Title: Gtsf1l Gametocyte-specific factor 1-like in Mus musculus

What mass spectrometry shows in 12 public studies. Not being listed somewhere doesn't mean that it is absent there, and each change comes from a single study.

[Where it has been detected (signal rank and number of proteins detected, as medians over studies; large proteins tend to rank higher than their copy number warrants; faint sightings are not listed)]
• round spermatids  no. 2600 of 6100 (2 studies, 1400 to 3800)
• testis  no. 2600 of 5500 (4 studies, 2100 to 3000)
• embryonic stem cells  no. 3100 of 5200 (2 studies, 2400 to 3900)
• pluripotent stem cells  no. 4800 of 7000 (1 study)

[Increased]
• 2i + LIF medium vs serum + LIF medium, in 46C mouse embryonic stem cells: 1.6-fold (n=2)
• round spermatids vs late diplotene spermatocytes, in sorted male germ cells from mouse testis: quantified only in Round spermatids (n=3)

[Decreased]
• 48 h vs 0 h, in mouse embryonic stem cell-derived gastruloids: 2.9-fold (n=3)
• 96 h vs 0 h, in mouse embryonic stem cell-derived gastruloids: quantified only in 0 h (n=3)
• 120 h vs 0 h, in mouse embryonic stem cell-derived gastruloids: quantified only in 0 h (n=3)
• human aromatase overexpression (AROM+) vs wild type, in testis of 11-month-old male mice: 3.4-fold (n=3)
• Mov10l1 conditional knockout vs littermate control, in testes of adult mice: 6-fold (n=5)